Rps6 (40S ribosomal protein S6), Cavia porcellus

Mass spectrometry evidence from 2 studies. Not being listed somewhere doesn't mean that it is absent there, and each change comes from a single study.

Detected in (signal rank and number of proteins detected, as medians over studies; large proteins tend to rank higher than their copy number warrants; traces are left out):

- choroid; #460 of 6700 (1 study)
- sclera; #480 of 6100 (1 study)
- retina; #530 of 6600 (1 study)

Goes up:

- aortic constriction plus isoproterenol heart failure vs sham control — left ventricle free wall of guinea pig hearts — 1.4x (n=4)